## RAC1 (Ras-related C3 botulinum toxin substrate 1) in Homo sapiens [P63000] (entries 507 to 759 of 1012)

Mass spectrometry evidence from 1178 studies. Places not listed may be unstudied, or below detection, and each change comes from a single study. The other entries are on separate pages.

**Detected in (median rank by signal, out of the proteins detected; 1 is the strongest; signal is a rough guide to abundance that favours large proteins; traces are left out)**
• heart left ventricle [rank 860 of 3100 (3 studies, 850 to 2100)]
• NCI-H292 cells [rank 700 of 2000 (1 study)]
• MEL202 R625G-DEG cells [rank 1400 of 7900 (1 study)]
• Kasumi-1 cells [rank 1000 of 4500 (3 studies, 1000 to 2300)]
• fibroblasts (Homo sapiens with Human betaherpesvirus 5) [rank 1300 of 6900 (1 study)]
• Ewing sarcoma xenograft tumors (Homo sapiens with Mus musculus) [rank 1200 of 5600 (1 study)]
• 1BR3-hTERT cells [rank 1400 of 7400 (1 study)]
• prostate tumor xenograft [rank 610 of 1500 (1 study)]
• SW480 cells [rank 1200 of 5800 (7 studies, 230 to 2000)]
• BT-549 cells [rank 1200 of 5900 (4 studies, 350 to 1500)]
• MM.1S cells [rank 1200 of 5600 (6 studies, 220 to 3600)]
• T24 cells [rank 1100 of 4400 (4 studies, 660 to 1500)]
• vestibular schwannoma [rank 370 of 530 (1 study)]
• OPM-2 cells [rank 1500 of 8100 (1 study)]
• pancreatic stellate cells [rank 1100 of 4200 (1 study)]
• skeletal muscle myotubes [rank 930 of 3300 (1 study)]
• HepaRG cells [rank 770 of 2200 (1 study)]
• A549-ACE2 cells [rank 1200 of 5700 (3 studies, 350 to 1900)]
• stem cell-derived cardiomyocyte aggregates [rank 1000 of 4000 (1 study)]
• HEK293T cells (Homo sapiens with Human immunodeficiency virus 1) [rank 500 of 890 (1 study)]
• type 1 skeletal muscle fibers [rank 730 of 1900 (1 study)]
• differentiated neurons [rank 960 of 3200 (1 study)]
• UPMM3 cells [rank 960 of 3200 (1 study)]
• pelvis [rank 1300 of 5400 (1 study)]
• Caco-2 cells [rank 1200 of 5200 (5 studies, 610 to 2200)]
• liver microtissues [rank 620 of 1300 (1 study)]
• cortical organoids [rank 1200 of 4800 (3 studies, 550 to 1400)]
• SKM-1 cells [rank 1300 of 6000 (1 study)]
• UPMM2 cells [rank 930 of 3000 (1 study)]
• NCM460 cells [rank 630 of 1300 (1 study)]
• RERF-LC-KJ cells [rank 980 of 3300 (1 study)]
• A549-ACE2 cells (Homo sapiens with Severe acute respiratory syndrome coronavirus 2) [rank 1300 of 5700 (3 studies, 340 to 1900)]
• UPMD2 cells [rank 970 of 3200 (1 study)]
• HFFF-TERT fibroblasts (Homo sapiens with human cytomegalovirus) [rank 1300 of 5800 (1 study)]
• OE33 cells [rank 1200 of 4600 (2 studies, 800 to 1500)]
• bile duct [rank 1200 of 4600 (1 study)]
• iPSC-derived podocytes [rank 1000 of 3400 (1 study)]
• uterosacral ligament [rank 520 of 870 (1 study)]
• ovarian clear cell carcinoma cells [rank 1400 of 6100 (1 study)]
• PL-21 cells [rank 1300 of 5700 (1 study)]
• AMO-1 cells [rank 1300 of 5300 (1 study)]
• colorectal cancer organoids [rank 1200 of 4600 (4 studies, 550 to 3900)]
• PLB-985 cells [rank 1400 of 5900 (1 study)]
• B cells [rank 1200 of 4900 (2 studies, 1000 to 1400)]
• OCI-Ly1 cells [rank 1600 of 7900 (1 study)]
• pancreatic tumor [rank 1300 of 5700 (2 studies, 220 to 2500)]
• neutrophils [rank 1100 of 3900 (2 studies, 480 to 1800)]
• bone marrow [rank 790 of 1900 (1 study)]
• MM6 cells [rank 1400 of 5900 (1 study)]
• adrenal medulla [rank 900 of 2400 (1 study)]
• C-28/I2 cells [rank 1100 of 3800 (1 study)]
• HEK293T cells (Homo sapiens with Human immunodeficiency virus 2) [rank 520 of 810 (1 study)]
• sweat [rank 560 of 920 (2 studies, 550 to 570)]
• WM-266-4 cells [rank 920 of 2500 (1 study)]
• fibroblasts (Homo sapiens with human cytomegalovirus) [rank 1500 of 6600 (1 study)]
• T2 cells [rank 1300 of 4700 (1 study)]
• Caco-2 cells (Homo sapiens with Severe acute respiratory syndrome coronavirus 2) [rank 1300 of 5100 (4 studies, 1200 to 1700)]
• BxPC-3 cells [rank 1100 of 3400 (2 studies)]
• myospheres [rank 930 of 2500 (1 study)]
• HFFF2 cells [rank 1500 of 6700 (1 study)]
• Flp-In 293 cells [rank 1600 of 7700 (1 study)]
• hepatocytes [rank 1300 of 4500 (5 studies, 680 to 2400)]
• KG-1 cells [rank 1500 of 6000 (1 study)]
• Capan-2 cells [rank 1300 of 4900 (1 study)]
• HPAF-II cells [rank 1300 of 4900 (1 study)]
• oocytes [rank 830 of 1900 (1 study)]
• Caki-1 cells [rank 1000 of 2800 (2 studies, 480 to 1500)]
• SIG-M5 cells [rank 1500 of 5800 (1 study)]
• QH cells [rank 1100 of 3500 (1 study)]
• HPNE cells [rank 1400 of 4900 (1 study)]
• hepatic stellate cells [rank 1500 of 6400 (1 study)]
• low-grade serous ovarian cancer cells [rank 1100 of 3400 (1 study)]
• iPSC-derived neural cells [rank 1800 of 8300 (1 study)]
• type 2 skeletal muscle fibers [rank 850 of 1900 (1 study)]
• MCF7 and T47D cells [rank 1700 of 7400 (1 study)]
• OCI-AML3 cells [rank 1400 of 5200 (2 studies)]
• feces (microbial community with Homo sapiens) [rank 780 of 1600 (1 study)]
• BT12 cells [rank 960 of 2400 (1 study)]
• pericytes (Homo sapiens with Human immunodeficiency virus 1 with Severe acute respiratory syndrome coronavirus 2) [rank 1600 of 6500 (1 study)]
• peripheral blood leukocytes [rank 1300 of 4100 (1 study)]
• cultured breast cell line [rank 1700 of 6900 (1 study)]
• UM-UC-3 cells [rank 1300 of 4100 (2 studies, 1100 to 1500)]
• UT-7 cells [rank 1600 of 5900 (1 study)]
• MCF7-TR cells [rank 1100 of 3100 (1 study)]
• KG-1a cells [rank 1600 of 6000 (1 study)]
• HEL92.1.7 cells [rank 1600 of 5800 (1 study)]
• pericytes (Homo sapiens with Severe acute respiratory syndrome coronavirus 2) [rank 1700 of 6500 (1 study)]
• exocrine pancreas parenchyma [rank 1000 of 2500 (1 study)]
• U1 cells (Homo sapiens with Human immunodeficiency virus 1) [rank 1700 of 6400 (1 study)]
• VM-Cub-1 cells [rank 1000 of 2400 (1 study)]
• monocytes [rank 1200 of 3000 (1 study)]
• pancreatic stroma [rank 960 of 2000 (1 study)]
• mammary gland [rank 660 of 950 (1 study)]
• liver sinusoidal endothelial cells [rank 1800 of 6800 (1 study)]
• ACH-3P cells [rank 1100 of 2600 (1 study)]
• JJN-3 cells [rank 2000 of 8400 (1 study)]
• TIG-3 cells [rank 1800 of 6700 (1 study)]
• NALM-6 cells [rank 2000 of 8100 (1 study)]
• foreskin fibroblasts [rank 1900 of 7200 (1 study)]
• MDA-MB-231-LM2 cells [rank 1700 of 5600 (1 study)]
• N/TERT-1 keratinocytes [rank 1800 of 6900 (1 study)]
• HFFF-TERT fibroblasts (Homo sapiens with Vaccinia virus) [rank 1900 of 6900 (2 studies, 1500 to 2200)]
• peripheral blood mononuclear cells [rank 1700 of 5900 (2 studies, 510 to 2900)]
• mesenchymal stem cells [rank 1900 of 7200 (2 studies, 1300 to 2500)]
• iris [rank 1200 of 2800 (1 study)]
• urothelial tumoroids [rank 1400 of 3800 (1 study)]
• SNU-C5 cells (Homo sapiens with Escherichia coli) [rank 2200 of 9100 (1 study)]
• endometrial organoids [rank 730 of 1100 (1 study)]
• K029A cells [rank 1800 of 6600 (1 study)]
• peripheral blood leukemia cells [rank 1700 of 5600 (2 studies, 1300 to 2100)]
• metastatic pancreatic ductal adenocarcinoma tumor [rank 1900 of 7000 (1 study)]
• mobilized peripheral blood CD34+ cells [rank 2100 of 8300 (1 study)]
• kidney [rank 1400 of 3900 (3 studies, 1200 to 1600)]
• RD cells (Homo sapiens with Enterovirus A71) [rank 1200 of 2600 (1 study)]
• HaCaT cells (Homo sapiens with Human alphaherpesvirus 1) [rank 1800 of 5800 (1 study)]
• U937 cells [rank 1700 of 5400 (6 studies, 640 to 3100)]
• HFFF-TERT fibroblasts [rank 1900 of 6900 (2 studies, 1600 to 2300)]
• synovial fibroblasts [rank 1100 of 2200 (1 study)]
• CD34+ hematopoietic stem/progenitor cells [rank 2000 of 7000 (1 study)]
• THP-1 macrophages (Homo sapiens with Vaccinia virus) [rank 2000 of 7200 (1 study)]
• SNU-C5 cells [rank 2100 of 8000 (1 study)]
• fibroblasts (Homo sapiens with Murine respirovirus) [rank 2000 of 7300 (1 study)]
• KMS-34 cells [rank 1600 of 4700 (1 study)]
• ME-1 cells [rank 1800 of 5800 (1 study)]
• pelvis bone marrow [rank 1800 of 5500 (1 study)]
• NB1 cells [rank 2200 of 8300 (2 studies, 640 to 3800)]
• SeAx cells [rank 1400 of 3500 (1 study)]
• LPS141 cells [rank 2000 of 6600 (1 study)]
• hepatocyte spheroids [rank 1500 of 3700 (1 study)]
• skull bone marrow [rank 1600 of 4300 (1 study)]
• iPSC-derived cardioids [rank 1700 of 4600 (1 study)]
• luminal progenitor cells [rank 1900 of 5800 (1 study)]
• urothelial tumor cells [rank 1500 of 3700 (1 study)]
• Patu-T cells [rank 1300 of 2800 (1 study)]
• astrocytes (Homo sapiens with Severe acute respiratory syndrome coronavirus 2) [rank 1900 of 5600 (1 study)]
• Huh7 cells (Homo sapiens with SARS coronavirus) [rank 2000 of 6500 (1 study)]
• astrocytes (Homo sapiens with Human immunodeficiency virus 1 with Severe acute respiratory syndrome coronavirus 2) [rank 1900 of 5600 (1 study)]
• OCI-AML2 cells [rank 1800 of 5200 (2 studies, 1000 to 2600)]
• iPS cells [rank 1500 of 3400 (5 studies, 670 to 2000)]
• CD4+ CAR-T cells [rank 1800 of 5100 (1 study)]
• RS4;11 cells [rank 2000 of 5800 (1 study)]
• SD-1 cells [rank 2000 of 5700 (1 study)]
• skin-derived mast cells [rank 1700 of 4100 (1 study)]
• BeWo b30 cells [rank 1700 of 4000 (1 study)]
• leukemic stem/progenitor cells [rank 2400 of 7800 (1 study)]
• D283 Med cells [rank 2600 of 9600 (1 study)]
• SGBS preadipocytes [rank 1400 of 2600 (1 study)]
• HFFF2 cells (Homo sapiens with Human betaherpesvirus 5) [rank 2300 of 6800 (1 study)]
• vertebra bone marrow [rank 2000 of 5400 (1 study)]
• testis [rank 2100 of 5700 (1 study)]
• liver spheroids [rank 1700 of 3700 (2 studies, 540 to 2900)]
• T-ALL cells [rank 2500 of 7500 (1 study)]
• peripheral blood AML blasts [rank 2200 of 5500 (1 study)]
• RT-112 cells [rank 1500 of 2600 (2 studies, 1300 to 1700)]
• naive pluripotent stem cells [rank 2000 of 4300 (1 study)]
• GSC456 glioblastoma stem cells [rank 2500 of 7000 (1 study)]
• lymphoma cell lines [rank 2900 of 9100 (1 study)]
• EOL-1 cells [rank 2300 of 5900 (1 study)]
• NCI-H929 cells [rank 2900 of 8500 (1 study)]
• pleura [rank 2300 of 5500 (1 study)]
• SW1710 cells [rank 1600 of 2500 (1 study)]
• iPSC-derived neuronal cells [rank 2800 of 7600 (1 study)]
• OCI cells [rank 1800 of 2900 (1 study)]
• KBM-7 cells [rank 2900 of 7500 (1 study)]
• osteoblasts [rank 2800 of 7100 (1 study)]
• cultured adipocytes [rank 2600 of 6000 (1 study)]
• CD8+ T cell clones [rank 1800 of 2800 (1 study)]
• Huh7 cells (Homo sapiens with MERS coronavirus) [rank 2800 of 6900 (1 study)]
• MOLT-4 cells [rank 2500 of 5000 (1 study)]
• acute myeloid leukemia cells [rank 2400 of 4300 (1 study)]
• HFF cells infected with parasites (Toxoplasma gondii with Homo sapiens) [rank 2400 of 4000 (1 study)]
• embryoid bodies [rank 3200 of 7200 (1 study)]
• TEX cells [rank 3100 of 6800 (1 study)]
• OKF6/TERT1 cells [rank 2500 of 4100 (1 study)]
• LM2 cells [rank 3500 of 7400 (1 study)]
• Burkitt lymphoma tumor [rank 2900 of 4900 (1 study)]
• osteosarcoma cells [rank 4600 of 7100 (1 study)]
• giant cell tumor of bone cells [rank 4800 of 7000 (1 study)]

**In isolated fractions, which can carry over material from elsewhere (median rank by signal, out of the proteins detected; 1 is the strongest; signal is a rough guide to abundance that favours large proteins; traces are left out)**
• HUVEC, extracellular vesicles (Homo sapiens with Zika virus) [rank 7 of 660 (1 study)]
• angular gyrus, Sarkosyl-soluble fraction [rank 20 of 4000 (1 study)]
• ARPE-19 cells, early endosomes [rank 18 of 2600 (1 study)]
• NLF cells, plasma membrane [rank 30 of 4300 (1 study)]
• SK-N-BE(2)-C cells, plasma membrane [rank 39 of 4900 (1 study)]
• SK-N-AS cells, plasma membrane [rank 37 of 4400 (1 study)]
• ARPE-19 cells, late endosomes [rank 28 of 2400 (1 study)]
• NBL-S cells, plasma membrane [rank 41 of 4800 (1 study)]
• Kelly cells, plasma membrane [rank 36 of 3400 (1 study)]
• SH-SY5Y cells, plasma membrane [rank 43 of 4600 (1 study)]
• angular gyrus, sarkosyl-insoluble fraction [rank 64 of 7500 (1 study)]
• lens, urea-insoluble fraction [rank 16 of 400 (1 study)]
• glioma cells, extracellular vesicles [rank 33 of 980 (1 study)]
• fetal cortex cerebroids, insoluble extracellular matrix fraction [rank 55 of 2500 (1 study)]
• IMR-5 cells, plasma membrane [rank 78 of 4500 (1 study)]
• HT-29 cells, extracellular vesicles [rank 57 of 2300 (1 study)]
• THP-1 macrophages, lipid droplets [rank 52 of 1600 (1 study)]
• appendix, lysosome-enriched fraction [rank 61 of 2100 (1 study)]
• vascular smooth muscle cells, extracellular vesicles [rank 83 of 3900 (1 study)]
• K562 cells, mitochondria insoluble fraction [rank 70 of 2700 (1 study)]
• ARPE-19 cells, extracellular vesicles [rank 57 of 1700 (1 study)]
• LoVo cells, extracellular vesicles [rank 64 of 2000 (1 study)]
• neuroblastoma xenograft, plasma membrane [rank 96 of 4300 (1 study)]
• HIPEC cells, extracellular vesicles [rank 73 of 2200 (1 study)]
• Jurkat cells, extracellular vesicles [rank 100 of 4100 (2 studies, 99 to 100)]
• NB-EBC1 cells, plasma membrane [rank 120 of 5000 (1 study)]
• B cells, cell surface [rank 32 of 380 (1 study)]
• B cells, cell surface (Homo sapiens with Human gammaherpesvirus 4) [rank 35 of 410 (1 study)]
• LAPC-4 cells, extracellular vesicles [rank 140 of 5600 (1 study)]
• AGS cells, extracellular vesicles (Homo sapiens with Helicobacter pylori) [rank 73 of 1600 (1 study)]
• HIPEC cells, extracellular vesicles (Homo sapiens with Human betaherpesvirus 5) [rank 95 of 2300 (1 study)]
• iPSC-derived cardiac fibroblast matrix, decellularized extracellular matrix [rank 150 of 5700 (1 study)]
• Caco-2 cells, extracellular vesicles [rank 86 of 1700 (1 study)]
• glioblastoma cells, mitochondria-associated membranes [rank 180 of 7500 (1 study)]
• HCT116 cells, extracellular vesicles [rank 76 of 1200 (2 studies, 58 to 95)]
• MRC-5 cells, membranes [rank 120 of 2800 (1 study)]
• brain white matter, myelin [rank 150 of 4600 (1 study)]
• brain, extracellular vesicles [rank 120 of 2400 (2 studies, 73 to 160)]
• PC-3 cells, extracellular vesicles [rank 140 of 3600 (1 study)]
• AGS cells, extracellular vesicles [rank 91 of 1400 (1 study)]
• COLO 205 cells, extracellular vesicles [rank 110 of 2100 (1 study)]
• Expi293F cells, extracellular vesicles [rank 140 of 2900 (1 study)]
• white matter, extracellular vesicles [rank 150 of 3500 (1 study)]
• trophectoderm stem cells, extracellular vesicles [rank 130 of 2300 (1 study)]
• T24 cells, extracellular matrix [rank 81 of 880 (1 study)]
• amniotic fluid, extracellular vesicles [rank 180 of 4100 (2 studies, 150 to 210)]
• NGP cells, plasma membrane [rank 210 of 5500 (1 study)]
• UM-UC-3 cells, extracellular matrix [rank 75 of 650 (1 study)]
• urine, extracellular vesicles [rank 130 of 1600 (8 studies, middle half 72 to 210)]
• cardiac progenitor cells, extracellular vesicles [rank 94 of 880 (1 study)]
• RL95-2 cells, extracellular vesicles [rank 120 of 1400 (1 study)]
• spinal cord, synaptoneurosomes [rank 240 of 5500 (1 study)]
• brain microvascular endothelial cells, extracellular vesicles [rank 160 of 2200 (2 studies, 150 to 170)]
• LNCaP cells, extracellular vesicles [rank 210 of 3800 (1 study)]
• OVCAR-8 cells, cell surface [rank 120 of 1300 (1 study)]
• C91/PL cells, virions (Homo sapiens with Human T-lymphotropic virus 1) [rank 160 of 2100 (1 study)]
• PANC-1 cells, extracellular vesicles [rank 180 of 2500 (1 study)]
• myoblasts, membranes [rank 200 of 3000 (1 study)]
• B-ALL cell lines, cell surface [rank 100 of 750 (1 study)]
• MDA-MB-231 cells, extracellular vesicles [rank 150 of 1500 (6 studies, 61 to 290)]
• BEAS-2B cells, nucleus [rank 240 of 3600 (1 study)]
• SW480 cells, culture medium [rank 190 of 2200 (1 study)]
• COLO 205 cells, culture medium [rank 190 of 2200 (1 study)]
• retina, RIPA buffer extract [rank 270 of 4600 (1 study)]
• MEG-01 cells, secretome [rank 200 of 2300 (1 study)]
• SK-OV-3 cells, extracellular vesicles [rank 140 of 1200 (1 study)]
• 786-O cells, extracellular vesicles [rank 110 of 690 (1 study)]
• HPDE6-C7 cells, cell-derived extracellular matrix [rank 99 of 570 (1 study)]
• cerebral cortex, sarkosyl-insoluble fraction [rank 180 of 1800 (1 study)]
• NCCIT cells, membranes [rank 240 of 3400 (1 study)]
• foreskin fibroblasts, cytoplasm [rank 320 of 5900 (1 study)]
• SW480 cells, extracellular vesicles [rank 170 of 1600 (2 studies, 58 to 280)]
• myeloma cell lines, cell surface [rank 120 of 850 (1 study)]
• HEK293F cells, cytoplasm [rank 330 of 5700 (1 study)]
• BEAS-2B cells, cytoplasm [rank 270 of 3800 (1 study)]